Kaempferol 3-glucoside

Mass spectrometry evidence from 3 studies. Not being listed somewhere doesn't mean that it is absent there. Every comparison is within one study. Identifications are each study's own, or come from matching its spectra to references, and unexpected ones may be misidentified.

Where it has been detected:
* flag leaf (Oryza sativa)  1 study
* leaf (Oryza sativa)  1 study
* fruit (Phoenix dactylifera)  1 study